Title: Mus musculus Lca5l – Lebercilin-like protein

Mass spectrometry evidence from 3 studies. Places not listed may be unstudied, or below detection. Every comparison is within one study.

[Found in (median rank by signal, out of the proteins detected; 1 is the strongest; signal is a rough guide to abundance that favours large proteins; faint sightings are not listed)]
• cytotoxic T cells — #3900 of 6600 (1 study)
• CD4+ T cells — #3900 of 5600 (1 study)

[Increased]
• sorted male germ cells from mouse testis | early pachytene vs zygotene spermatocytes | quantified only in Early pachytene (n=3)

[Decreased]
• sorted male germ cells from mouse testis | round spermatids vs late diplotene spermatocytes | 1.8x (n=3)